Title: POLR3A DNA-directed RNA polymerase subunit, Sus scrofa

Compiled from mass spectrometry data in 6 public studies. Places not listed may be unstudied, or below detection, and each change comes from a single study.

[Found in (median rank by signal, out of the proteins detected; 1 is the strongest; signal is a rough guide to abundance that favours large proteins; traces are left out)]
* pituitary gland: #2400 of 6400 (1 study)
* granulosa cells: #2500 of 4300 (1 study)
* pancreatic ductal organoids: #4300 of 8300 (1 study)
* pancreas: #4300 of 6500 (2 studies, 3800 to 4700)

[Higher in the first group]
* 6 months vs 0 months old, large-body Lijiang pigs [longissimus dorsi muscle of large-body Lijiang pigs]: 2.7× (n=3)